# Rattus norvegicus Adm, Pro-adrenomedullin

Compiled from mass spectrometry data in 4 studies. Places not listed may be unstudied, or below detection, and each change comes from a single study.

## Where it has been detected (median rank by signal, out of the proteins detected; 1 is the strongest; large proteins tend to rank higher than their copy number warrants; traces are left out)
- right ventricle  rank 2200 of 5300 (1 study)
- left atrium  rank 2200 of 5600 (1 study)
- PC12 cells  rank 2100 of 3700 (2 studies, 1900 to 2300)
- left ventricle  rank 2600 of 5400 (1 study)
- right atrium  rank 3100 of 5700 (1 study)

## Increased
- ATG5 knockout vs wild type, in rat PC12 cells (total cell lysate): quantified only in ATG5 KO (n=3)

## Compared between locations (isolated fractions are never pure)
- right atrium vs right ventricle, in heart tissue of rats: 2.1x lower (n=3)